# Saccharomyces cerevisiae PRB1 – Cerevisin [P09232]

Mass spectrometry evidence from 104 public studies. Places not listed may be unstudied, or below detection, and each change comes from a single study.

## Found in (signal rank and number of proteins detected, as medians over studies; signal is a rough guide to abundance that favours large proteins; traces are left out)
- meiotic cells [rank 39 of 2600 (1 study)]
- cultured cells [rank 460 of 2900 (89 studies, middle half 270 to 740)]
- colonies [rank 480 of 2500 (1 study)]

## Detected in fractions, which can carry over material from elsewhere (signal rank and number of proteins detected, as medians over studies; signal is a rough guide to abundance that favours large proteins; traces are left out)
- cultured cells, vacuoles [rank 59 of 1600 (4 studies, 17 to 80)]
- cultured cells, vacuolar membrane [rank 270 of 2600 (1 study)]
- cultured cells, 6,000 g pellet [rank 530 of 4000 (1 study)]
- cultured cells, 1,000 g pellet [rank 620 of 3900 (1 study)]
- cultured cells, mitochondria [rank 640 of 3500 (2 studies, 560 to 710)]
- cultured cells, 3,000 g pellet [rank 730 of 3900 (1 study)]
- cultured cells, crude membranes [rank 690 of 3500 (1 study)]
- cultured cells, chromatin [rank 800 of 4000 (1 study)]
- cultured cells, 12,000 g pellet [rank 780 of 3600 (1 study)]
- cultured cells, cytosol [rank 690 of 2600 (1 study)]
- cultured cells, insoluble fraction [rank 840 of 2800 (1 study)]
- cultured cells, 24,000 g pellet [rank 940 of 3400 (1 study)]

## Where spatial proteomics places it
- vacuole [yeast cells]

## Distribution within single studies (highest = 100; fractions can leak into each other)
- fractions of cultured cells: whole 100, crude membranes 63, ER membranes, Rtn1 immunoisolation 54, carbonate-washed membranes 34
- fractions of cultured cells: 50 kDa filter retentate 100, 100 kDa filter retentate 85, 30 kDa filter retentate 15
- fractions of cultured cells: 6,000 g pellet 100, 1,000 g pellet 86, 3,000 g pellet 75, cytosol 48, down to 78,000 g pellet 15

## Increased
- wild-type Saccharomyces cerevisiae cells grown in SCD medium | tunicamycin (4 h) vs untreated | 12-fold (n=4)
- wild-type Saccharomyces cerevisiae cells grown in SCD medium | tunicamycin (2 h) vs untreated | 1.9-fold (n=4)
- wild-type Saccharomyces cerevisiae cells grown in SCD medium | rpn4 deletion vs wild type, both untreated | 1.7-fold (n=4)
- wild-type Saccharomyces cerevisiae cells grown in SCD medium | tunicamycin (4 h) vs untreated, in rpn4 deletion cells | 5.6-fold (n=4)
- Saccharomyces cerevisiae cultures (total lysate) | 37 °C for 30 min vs 25 °C | 3.1-fold (n=3)
- Saccharomyces cerevisiae cultures (total lysate) | 42 °C for 30 min vs 25 °C | 3.5-fold (n=3)
- soluble fraction of Saccharomyces cerevisiae cultures | 37 °C for 30 min vs 25 °C | 1.6-fold (n=6)
- soluble fraction of Saccharomyces cerevisiae cultures | 42 °C for 30 min then recovery at 25 °C vs 25 °C | 1.7-fold (n=3)
- BY4741 yeast cells | NatA knockout vs wild type, both grown on glycerol | 1.6-fold (n=3)
- whole-cell extracts of Saccharomyces cerevisiae cells sorted by replicative age | replicatively aged vs young cells, both in normal 2% dextrose | 8.3-fold (n=3)
- whole-cell extracts of Saccharomyces cerevisiae cells sorted by replicative age | replicatively aged vs young cells, both under caloric restriction | 4.8-fold (n=3)
- Saccharomyces cerevisiae cells grown in synthetic complete glucose medium | ups1Δ vs wild type | 3.7-fold (n=4)
- Saccharomyces cerevisiae cells | 42 °C for 60 min vs 25 °C, wild type | 3-fold (n=3)
- Saccharomyces cerevisiae cells | 42 °C for 60 min vs 25 °C, Hsf1-depleted Msn2/4-deleted cells | 3.5-fold (n=3)
- Saccharomyces cerevisiae cells | 37 °C for 60 min vs 25 °C, Hsf1-depleted Msn2/4-deleted cells | 2.3-fold (n=3)
- Saccharomyces cerevisiae cells | Hsf1 depletion with Msn2/Msn4 deletion vs wild type, at 37 °C for 60 min | 1.7-fold (n=3); this study has 3 more such comparisons
- diploid SK1 budding yeast cells | 5 h vs 0 h in sporulation medium | 2.4-fold (n=3)
- diploid SK1 budding yeast cells | 10 h vs 0 h in sporulation medium | 2.3-fold (n=3)
- Saccharomyces cerevisiae BY4741 cells grown in YPD | 41°C for 4 h vs 25°C, in wild-type | 2-fold (n=3)
- Saccharomyces cerevisiae BY4741 cells | 2 h glycerol at 37°C vs glucose, wild type | 2.1-fold (n=4)
- whole-cell homogenate of Saccharomyces cerevisiae (strain SSY122) cells grown in SCD medium | 8 mM DTT (2 h) vs untreated | 5.3-fold (n=3)
- whole-cell homogenate of Saccharomyces cerevisiae (strain SSY122) cells grown in SCD medium | 2 ug/ml tunicamycin (3 h) vs untreated | 9.3-fold (n=3)
- Saccharomyces cerevisiae cells | ethanol vs glucose as carbon source, wild type | 5.7-fold (n=4)
- haploid Saccharomyces cerevisiae cells grown in SCD medium | glucose starvation in SC medium for 20 h vs exponential growth in glucose medium | 1.7-fold (n=4)
- haploid Saccharomyces cerevisiae cells grown in SCD medium | prior heat shock vs no heat shock, 1 h glucose starvation | 2-fold (n=4)
- haploid Saccharomyces cerevisiae cells grown in SCD medium | prior heat shock vs no heat shock, 20 h glucose starvation | 2.1-fold (n=4)
- vacuoles isolated from Saccharomyces cerevisiae cells | vps1 deletion vs wild type | 3.1-fold (n=3)

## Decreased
- Saccharomyces cerevisiae yeast cells in beer fermentation | 24 h vs start of fermentation | 2.8-fold (n=2)
- Saccharomyces cerevisiae chemostat cultures at dilution rate 0.2 per hour | nitrogen limitation (C/N 30) vs carbon limitation | 1.7-fold (n=2)
- glucose-limited chemostat cultures of Saccharomyces cerevisiae CEN.PK113-7D | two-compartment scale-down system with glucose gradients vs single well-mixed chemostat | 1.8-fold (n=18)
- Saccharomyces cerevisiae cells | 2 h recovery vs YPE growth, wild type | 1.8-fold (n=3)
- Saccharomyces cerevisiae W303-derived yeast cells | atg13 deletion vs wild type, both under nitrogen starvation | 2.3-fold (n=3)
- Saccharomyces cerevisiae W303-derived yeast cells | atg13 pho81 double deletion vs wild type, both under nitrogen starvation | 2.4-fold (n=3)
- haploid Saccharomyces cerevisiae cells grown in SCD medium | antimycin A vs no antimycin A, 20 h glucose starvation | 1.6-fold (n=4)

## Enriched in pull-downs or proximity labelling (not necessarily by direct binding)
- anti-HA pull-downs from Saccharomyces cerevisiae cell lysates | HA-PUB1 WT pull-down vs background control pull-down | 6.3-fold (n=5)
- anti-HA pull-downs from Saccharomyces cerevisiae cell lysates | HA-PUB1 mutant N pull-down vs background control pull-down | 5.3-fold (n=5)
- cobalt-affinity pull-downs from UV-irradiated Saccharomyces cerevisiae W303 cells | His-Hsc82 pull-down vs untagged strain pull-down | 6.6-fold (n=3)
- cobalt-affinity pull-downs from UV-irradiated Saccharomyces cerevisiae W303 cells | His-Hsp90-Bpa pull-down vs untagged strain pull-down | 4.8-fold (n=3)

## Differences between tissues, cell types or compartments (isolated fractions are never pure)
- Saccharomyces cerevisiae cells expressing Elo3 bait grown in SCD complete medium | Elo3-isolated ER membranes vs whole cell lysate | 3.3-fold lower (n=3)
- Saccharomyces cerevisiae cells expressing Rtn1 bait grown in SCD complete medium | Rtn1-isolated ER membranes vs whole cell lysate | 3.9-fold lower (n=3)

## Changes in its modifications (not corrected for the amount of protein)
- S58 phosphorylation (P09232): Saccharomyces cerevisiae cells grown in synthetic dextrose complete medium | rim15 deletion vs wild type, both treated with rapamycin for 1 h | 3.3-fold lower (n=3)
- S58 phosphorylation (P09232): Saccharomyces cerevisiae cells grown in synthetic dextrose complete medium | rapamycin for 1 h vs untreated, in npr1 deletion cells | 6.4-fold higher (n=3)
- S58 phosphorylation (P09232): W303 Saccharomyces cerevisiae cells synchronized in G1 with alpha factor and released | nocodazole mitotic arrest (90 min) vs early S-phase (30 min) after release from G1 | 1.4-fold higher (n=3)